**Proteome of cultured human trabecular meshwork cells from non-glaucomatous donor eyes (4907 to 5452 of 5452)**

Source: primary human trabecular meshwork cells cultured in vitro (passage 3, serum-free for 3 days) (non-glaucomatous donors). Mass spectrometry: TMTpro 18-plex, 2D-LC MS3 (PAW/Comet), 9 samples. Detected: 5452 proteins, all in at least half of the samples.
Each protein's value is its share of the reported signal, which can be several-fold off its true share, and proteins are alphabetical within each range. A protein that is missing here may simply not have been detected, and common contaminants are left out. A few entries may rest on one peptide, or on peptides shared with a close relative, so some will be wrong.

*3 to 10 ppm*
• AACS, Acetoacetyl-CoA synthetase
• ABRAXAS2, BRISC complex subunit Abraxas 2
• ACYP1, Acylphosphatase-1
• ADCY3, Adenylate cyclase type 3
• AFG2B, ATPase family gene 2 protein homolog B
• AGFG2, Arf-GAP domain and FG repeat-containing protein 2
• AGO3, Protein argonaute-3
• AKAP11, A-kinase anchor protein 11
• ALDH1L1, Cytosolic 10-formyltetrahydrofolate dehydrogenase
• ANGPTL2, Angiopoietin-related protein 2
• ANXA3, Annexin A3
• AP1S1, AP-1 complex subunit sigma-1A
• ARHGAP24, Rho GTPase-activating protein 24
• ARHGAP32, Rho GTPase-activating protein 32
• ARHGEF28, Rho guanine nucleotide exchange factor 28
• ATP9B, Probable phospholipid-transporting ATPase IIB
• AZI2, 5-azacytidine-induced protein 2
• B4GALT4, Beta-1,4-galactosyltransferase 4
• BLTP2, Bridge-like lipid transfer protein family member 2
• BOK, Bcl-2-related ovarian killer protein
• CA4, Carbonic anhydrase 4
• CADM1, Cell adhesion molecule 1
• CAMSAP2, Calmodulin-regulated spectrin-associated protein 2
• CASP7, Caspase-7
• CDK13, Cyclin-dependent kinase 13
• CERS4, Ceramide synthase 4
• CFAP58, Cilia- and flagella-associated protein 58
• CKLF, Chemokine-like factor
• CNOT11, CCR4-NOT transcription complex subunit 11
• CST1, Cystatin-SN
• D2HGDH, D-2-hydroxyglutarate dehydrogenase, mitochondrial
• DCK, Deoxycytidine kinase
• DDI2, Protein DDI1 homolog 2
• DDX28, Probable ATP-dependent RNA helicase DDX28
• DENND4A, C-myc promoter-binding protein
• DIP2A, Disco-interacting protein 2 homolog A
• DIPK1A, Divergent protein kinase domain 1A
• DOP1B, Protein DOP1B
• DPY19L4, Probable C-mannosyltransferase DPY19L4
• EP300, Histone acetyltransferase p300
• EPB41L5, Band 4.1-like protein 5
• FASTK, Fas-activated serine/threonine kinase
• FBXO17, F-box only protein 17
• FGFR4, Fibroblast growth factor receptor 4
• FNBP4, Formin-binding protein 4
• FOXC1, Forkhead box protein C1
• FOXK2, Forkhead box protein K2
• GATAD2B, Transcriptional repressor p66-beta
• GNE, Bifunctional UDP-N-acetylglucosamine 2-epimerase/N-acetylmannosamine kinase
• GPATCH8, G patch domain-containing protein 8
• GTF3C5, General transcription factor 3C polypeptide 5
• HDAC7, Histone deacetylase 7
• HELZ, Probable helicase with zinc finger domain
• HIP1R, Huntingtin-interacting protein 1-related protein
• HSD11B1, 11-beta-hydroxysteroid dehydrogenase 1
• HSD17B6, 17-beta-hydroxysteroid dehydrogenase type 6
• IFT56, Intraflagellar transport protein 56
• IFT57, Intraflagellar transport protein 57 homolog
• INTS5, Integrator complex subunit 5
• INTS6, Integrator complex subunit 6
• INTS8, Integrator complex subunit 8
• IRS2, Insulin receptor substrate 2
• JAG1, Protein jagged-1
• JMJD6, Bifunctional arginine demethylase and lysyl-hydroxylase JMJD6
• KAT7, Histone acetyltransferase KAT7
• KATNB1, Katanin p80 WD40 repeat-containing subunit B1
• KEAP1, Kelch-like ECH-associated protein 1
• KHDRBS3, KH domain-containing, RNA-binding, signal transduction-associated protein 3
• KIF13A, Kinesin-like protein KIF13A
• LARP1B, La-related protein 1B
• MAPKAP1, Target of rapamycin complex 2 subunit MAPKAP1
• MBD1, Methyl-CpG-binding domain protein 1
• MBD3, Methyl-CpG-binding domain protein 3
• MED1, Mediator of RNA polymerase II transcription subunit 1
• MED12, Mediator of RNA polymerase II transcription subunit 12
• MED23, Mediator of RNA polymerase II transcription subunit 23
• MEN1, Menin
• MEPCE, 7SK snRNA methylphosphate capping enzyme
• METTL14, N(6)-adenosine-methyltransferase non-catalytic subunit METTL14
• MIGA2, Mitoguardin 2
• MMGT1, ER membrane protein complex subunit 5
• MPPE1, Metallophosphoesterase 1
• MRGPRF, Mas-related G-protein coupled receptor member F
• MTA3, Metastasis-associated protein MTA3
• MTERF3, Transcription termination factor 3, mitochondrial
• MTMR2, Phosphatidylinositol-3,5-bisphosphate 3-phosphatase MTMR2
• MYO1A, Unconventional myosin-Ia
• NAA16, N-alpha-acetyltransferase 16, NatA auxiliary subunit
• NADSYN1, Glutamine-dependent NAD(+) synthetase
• NCAPH, Condensin complex subunit 2
• NCOR1, Nuclear receptor corepressor 1
• NEK6, Serine/threonine-protein kinase Nek6
• NFAT5, Nuclear factor of activated T-cells 5
• NFATC2IP, NFATC2-interacting protein
• NIF3L1, NIF3-like protein 1
• NOSIP, Nitric oxide synthase-interacting protein
• NSMAF, Protein FAN
• NSRP1, Nuclear speckle splicing regulatory protein 1
• NUB1, NEDD8 ultimate buster 1
• OSBPL2, Oxysterol-binding protein-related protein 2
• PCMTD1, Protein-L-isoaspartate O-methyltransferase domain-containing protein 1
• PDZD11, PDZ domain-containing protein 11
• PI4K2B, Phosphatidylinositol 4-kinase type 2-beta
• PLXNB1, Plexin-B1
• POLG, DNA polymerase subunit gamma-1
• POLI, DNA polymerase iota
• POLR1E, DNA-directed RNA polymerase I subunit RPA49
• POLR2H, DNA-directed RNA polymerases I, II, and III subunit RPABC3
• PPAT, Amidophosphoribosyltransferase
• PPP2R5B, Serine/threonine-protein phosphatase 2A 56 kDa regulatory subunit beta isoform
• PRDM16, Histone-lysine N-methyltransferase PRDM16
• PRKAB1, 5'-AMP-activated protein kinase subunit beta-1
• PRKCD, Protein kinase C delta type
• PRR4, Proline-rich protein 4
• PSMD10, 26S proteasome non-ATPase regulatory subunit 10
• PTK2B, Protein-tyrosine kinase 2-beta
• PYCR3, Pyrroline-5-carboxylate reductase 3
• RANBP9, Ran-binding protein 9
• RBM19, Probable RNA-binding protein 19
• RCOR3, REST corepressor 3
• RELCH, RAB11-binding protein RELCH
• RGMB, Repulsive guidance molecule B
• RIMOC1, RAB7A-interacting MON1-CCZ1 complex subunit 1
• RNF121, E3 ubiquitin ligase RNF121
• RPA3, Replication protein A 14 kDa subunit
• RRP36, Ribosomal RNA processing protein 36 homolog
• RTF1, RNA polymerase-associated protein RTF1 homolog
• RUFY3, Protein RUFY3
• SCAF8, SR-related and CTD-associated factor 8
• SDAD1, Protein SDA1 homolog
• SH3BP1, SH3 domain-binding protein 1
• SH3BP2, SH3 domain-binding protein 2
• SIRT5, NAD-dependent protein deacylase sirtuin-5, mitochondrial
• SLC1A1, Excitatory amino acid transporter 3
• SLC7A8, Large neutral amino acids transporter small subunit 2
• SLC9A6, Sodium/hydrogen exchanger 6
• SMARCC1, SWI/SNF complex subunit SMARCC1
• SMARCD1, SWI/SNF-related matrix-associated actin-dependent regulator of chromatin subfamily D member 1
• SMG1, Serine/threonine-protein kinase SMG1
• SNX13, Sorting nexin-13
• SNX30, Sorting nexin-30
• SOS1, Son of sevenless homolog 1
• SPEN, Msx2-interacting protein
• SPIRE1, Protein spire homolog 1
• STK33, Serine/threonine-protein kinase 33
• STK38L, Serine/threonine-protein kinase 38-like
• STK4, Serine/threonine-protein kinase 4
• SYNRG, Synergin gamma
• TANC2, Protein TANC2
• TECPR1, Tectonin beta-propeller repeat-containing protein 1
• TENT5A, Terminal nucleotidyltransferase 5A
• TFPI2, Tissue factor pathway inhibitor 2
• TGFBRAP1, Transforming growth factor-beta receptor-associated protein 1
• TIA1, Cytotoxic granule associated RNA binding protein TIA1
• TMEM106A, Transmembrane protein 106A
• TMEM134, Transmembrane protein 134
• TMEM147, BOS complex subunit TMEM147
• TMEM237, Transmembrane protein 237
• TMEM259, Membralin
• TOP2A, DNA topoisomerase 2-alpha
• TOR3A, Torsin-3A
• TREX1, Three-prime repair exonuclease 1
• TRIM33, E3 ubiquitin-protein ligase TRIM33
• TTC33, Tetratricopeptide repeat protein 33
• TTPAL, Alpha-tocopherol transfer protein-like
• UBA7, Ubiquitin-like modifier-activating enzyme 7
• UBE2L6, Ubiquitin/ISG15-conjugating enzyme E2 L6
• UBL4A, Ubiquitin-like protein 4A
• UCK2, Uridine-cytidine kinase 2
• UNG, Uracil-DNA glycosylase
• VEZF1, Vascular endothelial zinc finger 1
• VPS72, Vacuolar protein sorting-associated protein 72 homolog
• ZCCHC17, Zinc finger CCHC domain-containing protein 17
• ZDHHC6, Palmitoyltransferase ZDHHC6
• ZFYVE19, Abscission/NoCut checkpoint regulator
• ZNF358, Zinc finger protein 358
• ZNF384, Zinc finger protein 384
• ZNF451, E3 SUMO-protein ligase ZNF451
• ZNF536, Zinc finger protein 536

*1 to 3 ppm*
• AAR2, Protein AAR2 homolog
• AATF, Protein AATF
• ABCC10, ATP-binding cassette sub-family C member 10
• ADAMTS1, A disintegrin and metalloproteinase with thrombospondin motifs 1
• ADCY6, Adenylate cyclase type 6
• ADCY7, Adenylate cyclase type 7
• ADCY9, Adenylate cyclase type 9
• ADGRL2, Adhesion G protein-coupled receptor L2
• AGPAT5, 1-acyl-sn-glycerol-3-phosphate acyltransferase epsilon
• AKAP10, A-kinase anchor protein 10, mitochondrial
• ALDH1A2, Retinal dehydrogenase 2
• ARAF, Serine/threonine-protein kinase A-Raf
• ARK2N, Protein ARK2N
• ARRB2, Beta-arrestin-2
• ASAP2, Arf-GAP with SH3 domain, ANK repeat and PH domain-containing protein 2
• ASAP3, Arf-GAP with SH3 domain, ANK repeat and PH domain-containing protein 3
• ATF7IP, Activating transcription factor 7-interacting protein 1
• B4GALT1, Beta-1,4-galactosyltransferase 1
• B9D1, B9 domain-containing protein 1
• BABAM2, BRISC and BRCA1-A complex member 2
• BACC1, BPTF-associated chromatin complex component 1
• BBS1, BBSome complex member BBS1
• BBS7, BBSome complex member BBS7
• BIN3, Bridging integrator 3
• BLOC1S1, Biogenesis of lysosome-related organelles complex 1 subunit 1
• BRD2, Bromodomain-containing protein 2
• BRD7, Bromodomain-containing protein 7
• BUD23, 18S rRNA (guanine-N(7))-methyltransferase
• C1orf198, Uncharacterized protein C1orf198
• C2CD2L, Phospholipid transfer protein C2CD2L
• C3orf38, Uncharacterized protein C3orf38
• C9orf78, Splicing factor C9orf78
• CAB39L, Calcium-binding protein 39-like
• CAMK2B, Calcium/calmodulin-dependent protein kinase type II subunit beta
• CAND2, Cullin-associated NEDD8-dissociated protein 2
• CASKIN2, Caskin-2
• CCDC51, Mitochondrial potassium channel
• CCDC9B, Coiled-coil domain-containing protein 9B
• CD200, OX-2 membrane glycoprotein
• CDK12, Cyclin-dependent kinase 12
• CDYL, Chromodomain Y-like protein
• CENPC, Centromere protein C
• CEP41, Centrosomal protein of 41 kDa
• CHD1, Chromodomain-helicase-DNA-binding protein 1
• CHD8, Chromodomain-helicase-DNA-binding protein 8
• CHRM3, Muscarinic acetylcholine receptor M3
• CKB, Creatine kinase B-type
• CNNM2, Metal transporter CNNM2
• CONT_173, (X99140) type II intermediate filament of hair keratin
• CONT_174, (X99142) type II intermediate filament of hair keratin
• COPZ2, Coatomer subunit zeta-2
• CREBBP, CREB-binding protein
• CSNK1D, Casein kinase I isoform delta
• CSNK1G2, Casein kinase I isoform gamma-2
• CTSO, Cathepsin O
• CTU2, Cytoplasmic tRNA 2-thiolation protein 2
• CYTH2, Cytohesin-2
• DAPK3, Death-associated protein kinase 3
• DCAF6, DDB1- and CUL4-associated factor 6
• DCP1B, mRNA-decapping enzyme 1B
• DEPDC5, GATOR1 complex protein DEPDC5
• DESI2, Deubiquitinase DESI2
• DNAH6, Dynein axonemal heavy chain 6
• DNAJC15, DnaJ homolog subfamily C member 15
• DNM1, Dynamin-1
• DOCK11, Dedicator of cytokinesis protein 11
• DPYD, Dihydropyrimidine dehydrogenase [NADP(+)]
• DSTYK, Dual serine/threonine and tyrosine protein kinase
• DTNBP1, Dysbindin
• DTX3, Probable E3 ubiquitin-protein ligase DTX3
• DVL1, Segment polarity protein dishevelled homolog DVL-1
• DVL3, Segment polarity protein dishevelled homolog DVL-3
• EBAG9, Receptor-binding cancer antigen expressed on SiSo cells
• EEPD1, Endonuclease/exonuclease/phosphatase family domain-containing protein 1
• ELN, Elastin
• ELP4, Elongator complex protein 4
• EMSY, BRCA2-interacting transcriptional repressor EMSY
• EPB41L3, Band 4.1-like protein 3
• EXOSC7, Exosome complex component RRP42
• F13A1, Coagulation factor XIII A chain
• F8A1, 40-kDa huntingtin-associated protein
• FAM107B, Protein FAM107B
• FBLN5, Fibulin-5
• FBXO30, F-box only protein 30
• FBXO38, F-box only protein 38
• FBXW8, F-box/WD repeat-containing protein 8
• FERMT1, Fermitin family homolog 1
• FGD1, FYVE, RhoGEF and PH domain-containing protein 1
• FGFR1OP2, FGFR1 oncogene partner 2
• FMN2, Formin-2
• FMO4, Dimethylaniline monooxygenase [N-oxide-forming] 4
• FRMD5, FERM domain-containing protein 5
• FRMD8, FERM domain-containing protein 8
• GAP43, Neuromodulin
• GATAD1, GATA zinc finger domain-containing protein 1
• GBA2, Non-lysosomal glucosylceramidase
• GDF15, Growth/differentiation factor 15
• GDPGP1, GDP-D-glucose phosphorylase 1
• GFPT2, Glutamine--fructose-6-phosphate aminotransferase [isomerizing] 2
• GNB3, Guanine nucleotide-binding protein G(I)/G(S)/G(T) subunit beta-3
• GOLPH3L, Golgi phosphoprotein 3-like
• GPAM, Glycerol-3-phosphate acyltransferase 1, mitochondrial
• GPKOW, G-patch domain and KOW motifs-containing protein
• GRK2, Beta-adrenergic receptor kinase 1
• GTF3C3, General transcription factor 3C polypeptide 3
• GTPBP6, Putative GTP-binding protein 6
• HDDC2, 5'-deoxynucleotidase HDDC2
• HSPA6, Heat shock 70 kDa protein 6
• IFIT1B, Protein IFIT1 homolog B
• IFT88, Intraflagellar transport protein 88 homolog
• IL1R1, Interleukin-1 receptor type 1
• IMP4, U3 small nucleolar ribonucleoprotein protein IMP4
• IMPACT, Protein IMPACT
• INSR, Insulin receptor
• IQSEC1, IQ motif and SEC7 domain-containing protein 1
• IRS1, Insulin receptor substrate 1
• ISCA2, Iron-sulfur cluster assembly 2 homolog, mitochondrial
• KATNA1, Katanin p60 ATPase-containing subunit A1
• KCMF1, E3 ubiquitin-protein ligase KCMF1
• KLF16, Krueppel-like factor 16
• KRIT1, Krev interaction trapped protein 1
• LIMK1, LIM domain kinase 1
• LPCAT4, Lysophospholipid acyltransferase LPCAT4
• LRCH2, Leucine-rich repeat and calponin homology domain-containing protein 2
• LRRC8E, Volume-regulated anion channel subunit LRRC8E
• LRWD1, Leucine-rich repeat and WD repeat-containing protein 1
• LTBP3, Latent-transforming growth factor beta-binding protein 3
• LYST, Lysosomal-trafficking regulator
• MAEA, E3 ubiquitin-protein transferase MAEA
• MAGI1, Membrane-associated guanylate kinase, WW and PDZ domain-containing protein 1
• MANBA, Beta-mannosidase
• MAPK13, Mitogen-activated protein kinase 13
• MARK4, MAP/microtubule affinity-regulating kinase 4
• MCOLN1, Mucolipin-1
• MED15, Mediator of RNA polymerase II transcription subunit 15
• MED16, Mediator of RNA polymerase II transcription subunit 16
• MED17, Mediator of RNA polymerase II transcription subunit 17
• MELTF, Melanotransferrin
• METTL15, 12S rRNA N(4)-cytidine methyltransferase METTL15
• MFSD1, Lysosomal dipeptide transporter MFSD1
• MFSD14A, Hippocampus abundant transcript 1 protein
• MFSD5, Molybdate-anion transporter
• MGMT, Methylated-DNA--protein-cysteine methyltransferase
• MOCS2, Molybdopterin synthase catalytic subunit
• MSH3, DNA mismatch repair protein Msh3
• MT1E, Metallothionein-1E
• MTCL2, Microtubule cross-linking factor 2
• MTERF4, Transcription termination factor 4, mitochondrial
• MTM1, Myotubularin
• MTMR9, Myotubularin-related protein 9
• MUC5AC, Mucin-5AC
• MXRA7, Matrix-remodeling-associated protein 7
• MYH11, Myosin-11
• NBEAL1, Neurobeachin-like protein 1
• NCAPD2, Condensin complex subunit 1
• NECTIN1, Nectin-1
• NEDD4L, E3 ubiquitin-protein ligase NEDD4-like
• NEFH, Neurofilament heavy polypeptide
• NEMP1, Nuclear envelope integral membrane protein 1
• NHSL2, NHS-like protein 2
• NOTCH3, Neurogenic locus notch homolog protein 3
• NR2C2AP, Nuclear receptor 2C2-associated protein
• NTM, Neurotrimin
• NUDCD3, NudC domain-containing protein 3
• NXT2, NTF2-related export protein 2
• OAS1, 2'-5'-oligoadenylate synthase 1
• OPHN1, Oligophrenin-1
• OSBPL3, Oxysterol-binding protein-related protein 3
• OTULIN, Ubiquitin thioesterase otulin
• PARL, Presenilin-associated rhomboid-like protein, mitochondrial
• PCDH9, Protocadherin-9
• PCDHB16, Protocadherin beta-16
• PCDHGA12, Protocadherin gamma-A12
• PCDHGB5, Protocadherin gamma-B5
• PCDHGB6, Protocadherin gamma-B6
• PDK2, [Pyruvate dehydrogenase (acetyl-transferring)] kinase isozyme 2, mitochondrial
• PEAR1, Platelet endothelial aggregation receptor 1
• PEX6, Peroxisomal ATPase PEX6
• PGAP6, Post-GPI attachment to proteins factor 6
• PHACTR2, Phosphatase and actin regulator 2
• PHAX, Phosphorylated adapter RNA export protein
• PHC2, Polyhomeotic-like protein 2
• PHC3, Polyhomeotic-like protein 3
• PHYH, Phytanoyl-CoA dioxygenase, peroxisomal
• PIAS1, E3 SUMO-protein ligase PIAS1
• PIK3R2, Phosphatidylinositol 3-kinase regulatory subunit beta
• PKP1, Plakophilin-1
• PLIN2, Perilipin-2
• PLSCR1, Phospholipid scramblase 1
• POLR1B, DNA-directed RNA polymerase I subunit RPA2
• PPAN, Suppressor of SWI4 1 homolog
• PPP1R14B, Protein phosphatase 1 regulatory subunit 14B
• PPP3CB, Serine/threonine-protein phosphatase 2B catalytic subunit beta isoform
• PPP6R1, Serine/threonine-protein phosphatase 6 regulatory subunit 1
• PPTC7, Protein phosphatase PTC7 homolog
• PPWD1, Peptidylprolyl isomerase domain and WD repeat-containing protein 1
• PRKAA2, 5'-AMP-activated protein kinase catalytic subunit alpha-2
• PRKCE, Protein kinase C epsilon type
• PRKCI, Protein kinase C iota type
• PSD4, PH and SEC7 domain-containing protein 4
• PSEN1, Presenilin-1
• PTCD2, Pentatricopeptide repeat-containing protein 2, mitochondrial
• PUSL1, tRNA pseudouridine synthase-like 1
• PYROXD2, Pyridine nucleotide-disulfide oxidoreductase domain-containing protein 2
• RALBP1, RalA-binding protein 1
• RALGPS2, Ras-specific guanine nucleotide-releasing factor RalGPS2
• RAPGEF6, Rap guanine nucleotide exchange factor 6
• RBM33, RNA-binding protein 33
• RBM4, RNA-binding protein 4
• RBM47, RNA-binding protein 47
• RFX5, DNA-binding protein RFX5
• RIGI, Antiviral innate immune response receptor RIG-I
• RIOK1, Serine/threonine-protein kinase RIO1
• RIOK2, Serine/threonine-protein kinase RIO2
• RIOX1, Ribosomal oxygenase 1
• RIPK2, Receptor-interacting serine/threonine-protein kinase 2
• RNASEH2A, Ribonuclease H2 subunit A
• RNF10, E3 ubiquitin-protein ligase RNF10
• RNF114, E3 ubiquitin-protein ligase RNF114
• RNF145, RING finger protein 145
• RPAP1, RNA polymerase II-associated protein 1
• RPS6KA1, Ribosomal protein S6 kinase alpha-1
• RPUSD3, Mitochondrial mRNA pseudouridine synthase RPUSD3
• RSL24D1, Probable ribosome biogenesis protein RLP24
• RUFY2, RUN and FYVE domain-containing protein 2
• SAMD4B, Protein Smaug homolog 2
• SCRN3, Secernin-3
• SEC61A2, Protein transport protein Sec61 subunit alpha isoform 2
• SEMG1, Semenogelin-1
• SENP7, Sentrin-specific protease 7
• SETBP1, SET-binding protein
• SFXN2, Sideroflexin-2
• SLC26A11, Sodium-independent sulfate anion transporter
• SLC26A2, Sulfate transporter
• SLC2A13, Proton myo-inositol cotransporter
• SLC39A11, Zinc transporter ZIP11
• SLC4A4, Electrogenic sodium bicarbonate cotransporter 1
• SMAD5, Mothers against decapentaplegic homolog 5
• SMAD9, Mothers against decapentaplegic homolog 9
• SMAP2, Stromal membrane-associated protein 2
• SMARCAD1, SWI/SNF-related matrix-associated actin-dependent regulator of chromatin subfamily A containing DEAD/H box 1
• SMARCD3, SWI/SNF-related matrix-associated actin-dependent regulator of chromatin subfamily D member 3
• SMC5, Structural maintenance of chromosomes protein 5
• SMC6, Structural maintenance of chromosomes protein 6
• SNTA1, Alpha-1-syntrophin
• SNX14, Sorting nexin-14
• SNX27, Sorting nexin-27
• SORCS2, VPS10 domain-containing receptor SorCS2
• SP2, Transcription factor Sp2
• SPPL2A, Signal peptide peptidase-like 2A
• SPTBN2, Spectrin beta chain, non-erythrocytic 2
• SPTBN4, Spectrin beta chain, non-erythrocytic 4
• SPTLC3, Serine palmitoyltransferase 3
• SRGAP2, SLIT-ROBO Rho GTPase-activating protein 2
• STARD13, StAR-related lipid transfer protein 13
• STK26, Serine/threonine-protein kinase 26
• STXBP5, Syntaxin-binding protein 5
• SYTL4, Synaptotagmin-like protein 4
• TBPL1, TATA box-binding protein-like 1
• TCTN1, Tectonic-1
• TECPR2, Tectonin beta-propeller repeat-containing protein 2
• TEP1, Telomerase protein component 1
• TERF2, Telomeric repeat-binding factor 2
• TGFB1, Transforming growth factor beta-1 proprotein
• THBD, Thrombomodulin
• TLK1, Serine/threonine-protein kinase tousled-like 1
• TMEM115, Transmembrane protein 115
• TMEM67, Meckelin
• TMOD1, Tropomodulin-1
• TNRC6A, Trinucleotide repeat-containing gene 6A protein
• TOMM40L, Mitochondrial import receptor subunit TOM40B
• TOX4, TOX high mobility group box family member 4
• TRADD, Tumor necrosis factor receptor type 1-associated DEATH domain protein
• TRAF1, TNF receptor-associated factor 1
• TRAPPC10, Trafficking protein particle complex subunit 10
• TRIM38, E3 ubiquitin-protein ligase TRIM38
• TRMT61B, tRNA (adenine(58)-N(1))-methyltransferase, mitochondrial
• TRO, Trophinin
• TSR1, Pre-rRNA-processing protein TSR1 homolog
• TTC4, Tetratricopeptide repeat protein 4
• TULP2, Tubby-related protein 2
• TXNDC11, Thioredoxin domain-containing protein 11
• TXNL4A, Thioredoxin-like protein 4A
• TYK2, Non-receptor tyrosine-protein kinase TYK2
• UBE2E1, Ubiquitin-conjugating enzyme E2 E1
• UBE2E3, Ubiquitin-conjugating enzyme E2 E3
• UBR7, Putative E3 ubiquitin-protein ligase UBR7
• UBTD1, Ubiquitin domain-containing protein 1
• USF2, Upstream stimulatory factor 2
• USP11, Ubiquitin carboxyl-terminal hydrolase 11
• USP19, Ubiquitin carboxyl-terminal hydrolase 19
• USP28, Ubiquitin carboxyl-terminal hydrolase 28
• USP40, Ubiquitin carboxyl-terminal hydrolase 40
• UTP23, rRNA-processing protein UTP23 homolog
• VAMP2, Vesicle-associated membrane protein 2
• VANGL1, Vang-like protein 1
• VPS13D, Intermembrane lipid transfer protein VPS13D
• WAC, WW domain-containing adapter protein with coiled-coil
• WASHC2A, WASH complex subunit 2A
• WDR20, WD repeat-containing protein 20
• WDR45, WD repeat domain phosphoinositide-interacting protein 4
• WDR74, WD repeat-containing protein 74
• WDR81, WD repeat-containing protein 81
• WRAP53, Telomerase Cajal body protein 1
• XYLT2, Xylosyltransferase 2
• ZFHX3, Zinc finger homeobox protein 3
• ZFHX4, Zinc finger homeobox protein 4
• ZHX1, Zinc fingers and homeoboxes protein 1
• ZHX3, Zinc fingers and homeoboxes protein 3
• ZKSCAN1, Zinc finger protein with KRAB and SCAN domains 1
• ZMYM3, Zinc finger MYM-type protein 3
• ZNF185, Zinc finger protein 185
• ZNF207, BUB3-interacting and GLEBS motif-containing protein ZNF207

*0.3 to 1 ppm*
• ADCK1, AarF domain-containing protein kinase 1
• AP1G2, AP-1 complex subunit gamma-like 2
• AP5B1, AP-5 complex subunit beta-1
• AP5Z1, AP-5 complex subunit zeta-1
• ARHGAP21, Rho GTPase-activating protein 21
• ARHGEF18, Rho guanine nucleotide exchange factor 18
• ARID5B, AT-rich interactive domain-containing protein 5B
• ATG14, Beclin 1-associated autophagy-related key regulator
• BRWD1, Bromodomain and WD repeat-containing protein 1
• CCDC25, Coiled-coil domain-containing protein 25
• CHLSN, Protein cholesin
• COMMD3, COMM domain-containing protein 3
• CORO7, Coronin-7
• GALK2, N-acetylgalactosamine kinase
• GDPD1, Lysophospholipase D GDPD1
• HGF, Hepatocyte growth factor
• HMBS, Porphobilinogen deaminase
• IFT172, Intraflagellar transport protein 172 homolog
• IMPDH1, Inosine-5'-monophosphate dehydrogenase 1
• INPP5F, Phosphatidylinositide phosphatase SAC2
• IRF9, Interferon regulatory factor 9
• KIAA1191, Putative monooxygenase p33MONOX
• MAOB, Amine oxidase [flavin-containing] B
• MAPK8, Mitogen-activated protein kinase 8
• MAST2, Microtubule-associated serine/threonine-protein kinase 2
• MOCS3, Adenylyltransferase and sulfurtransferase MOCS3
• MYD88, Myeloid differentiation primary response protein MyD88
• N4BP1, NEDD4-binding protein 1
• NBPF10, NBPF family member NBPF10
• NLGN2, Neuroligin-2
• NUDT16, U8 snoRNA-decapping enzyme
• PCBP4, Poly(rC)-binding protein 4
• PPP1R13L, RelA-associated inhibitor
• PTCD1, Pentatricopeptide repeat-containing protein 1, mitochondrial
• RANBP10, Ran-binding protein 10
• RBCK1, RanBP-type and C3HC4-type zinc finger-containing protein 1
• RELL1, RELT-like protein 1
• RGL2, Ral guanine nucleotide dissociation stimulator-like 2
• SCAF4, SR-related and CTD-associated factor 4
• SCN9A, Sodium channel protein type 9 subunit alpha
• SCRN2, Secernin-2
• TBC1D8B, TBC1 domain family member 8B
• TIMM17A, Mitochondrial import inner membrane translocase subunit Tim17-A
• TK1, Thymidine kinase, cytosolic
• TLE4, Transducin-like enhancer protein 4
• TRIM13, E3 ubiquitin-protein ligase TRIM13
• TUBGCP4, Gamma-tubulin complex component 4
• UBP1, Upstream-binding protein 1
• USP30, Ubiquitin carboxyl-terminal hydrolase 30
• VPS37A, Vacuolar protein sorting-associated protein 37A
• VRK1, Serine/threonine-protein kinase VRK1
• WNK4, Serine/threonine-protein kinase WNK4
• XRCC4, DNA repair protein XRCC4
• ZMYM2, Zinc finger MYM-type protein 2